CPA1 – Carboxypeptidase A1, Sus scrofa [P09954]

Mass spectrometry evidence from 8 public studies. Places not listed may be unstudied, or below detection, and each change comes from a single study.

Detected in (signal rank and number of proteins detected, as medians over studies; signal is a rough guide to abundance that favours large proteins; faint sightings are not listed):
* pancreas — rank 8 of 6500 (2 studies, 1 to 14)
* ileal contents — rank 13 of 270 (1 study)
* feces (microbial community with Sus scrofa domesticus) — rank 63 of 160 (1 study)
* sperm — rank 670 of 1700 (1 study)
* proximal colon — rank 1100 of 3500 (1 study)
* sperm — rank 990 of 1800 (1 study)
* cecum — rank 2000 of 3500 (1 study)

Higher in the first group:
* abdominal sepsis with early APRV vs sham laparotomy [blood plasma of female Yorkshire pigs depleted of abundant proteins, 36 h into the experiment]: 2.6x (n=4)